# Uncharacterized ABC transporter ATP-binding protein C16H5.08c (SPBC16H5.08c), Schizosaccharomyces pombe [O42943]

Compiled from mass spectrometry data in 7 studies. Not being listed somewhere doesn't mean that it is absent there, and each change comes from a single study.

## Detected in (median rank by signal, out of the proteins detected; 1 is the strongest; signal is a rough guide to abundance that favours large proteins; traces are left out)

• cultured cells; #250 of 1800 (4 studies, 83 to 470)

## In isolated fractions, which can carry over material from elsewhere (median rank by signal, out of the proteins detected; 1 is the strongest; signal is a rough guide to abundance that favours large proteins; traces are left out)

• cultured cells, culture medium; #290 of 2800 (1 study)

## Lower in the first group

• phosphate-free medium for 4 h vs before starvation [Schizosaccharomyces pombe whole-cell lysates]: 1.3×
• phosphate-free medium for 8 h vs before starvation [Schizosaccharomyces pombe whole-cell lysates]: 1.6×
• phosphate-free medium for 12 h vs before starvation [Schizosaccharomyces pombe whole-cell lysates]: 1.7×
• phosphate-free medium for 24 h vs before starvation [Schizosaccharomyces pombe whole-cell lysates]: 1.9×
• phosphate starvation for 12 h vs phosphate-replete medium [culture medium of Schizosaccharomyces pombe cells grown in defined synthetic medium for 12 h]: 1.7× (n=3)

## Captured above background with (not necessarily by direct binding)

• Hap2-GFP pull-down vs untagged control [anti-GFP pull-downs from fission yeast cells]: 2.8× (n=3)